Ube2k (Ubiquitin-conjugating enzyme E2 K), Cricetulus griseus

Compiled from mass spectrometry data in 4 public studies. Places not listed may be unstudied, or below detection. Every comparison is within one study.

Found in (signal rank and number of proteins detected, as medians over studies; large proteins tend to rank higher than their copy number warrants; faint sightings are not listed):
CHO-K1 cells: #640 of 4400 (3 studies, 390 to 800)
CHO-K1GS cells: #1600 of 4700 (1 study)

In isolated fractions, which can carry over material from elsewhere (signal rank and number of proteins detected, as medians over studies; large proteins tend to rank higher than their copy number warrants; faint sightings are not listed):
CHO cells, culture medium: #320 of 1400 (1 study)